chitinase (chia.3) in Danio rerio [Q6NZZ8]

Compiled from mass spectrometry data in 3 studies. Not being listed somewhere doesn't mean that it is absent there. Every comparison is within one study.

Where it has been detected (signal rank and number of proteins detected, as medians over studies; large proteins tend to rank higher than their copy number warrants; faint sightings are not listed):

• gastrointestinal tract [rank 16 of 1700 (1 study)]
• liver [rank 460 of 700 (1 study)]
• sperm [rank 1400 of 4700 (1 study)]